Title: Saccharomyces cerevisiae GTR1 GTP-binding protein GTR1

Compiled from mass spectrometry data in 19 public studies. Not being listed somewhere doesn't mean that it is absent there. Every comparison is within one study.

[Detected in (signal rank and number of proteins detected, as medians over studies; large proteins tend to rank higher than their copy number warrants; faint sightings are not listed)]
* cultured cells: rank 2300 of 4200 (13 studies, middle half 1600 to 2700)

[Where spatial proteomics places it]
* vacuole: yeast cells

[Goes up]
* nitrogen limitation (C/N 50) vs carbon limitation [Saccharomyces cerevisiae chemostat cultures at dilution rate 0.2 per hour]: 1.4× (n=2)
* two-compartment scale-down system with glucose gradients vs single well-mixed chemostat [glucose-limited chemostat cultures of Saccharomyces cerevisiae CEN.PK113-7D]: quantified only in two-compartment (n=18)

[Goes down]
* atg13 pho81 double deletion vs wild type, both under nitrogen starvation [Saccharomyces cerevisiae W303-derived yeast cells]: quantified only in WT N-starved (n=3)
* desiccated and rehydrated soluble fraction vs total lysate [clarified lysate of Saccharomyces cerevisiae BY4742 cells from log-phase culture]: 2× (n=3)

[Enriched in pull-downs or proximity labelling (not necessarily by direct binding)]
* Phb2-FLAG pull-down vs untagged wild-type control, LDS elution [anti-FLAG pull-downs from lysed mitochondria of Saccharomyces cerevisiae]: 6.3× (n=3)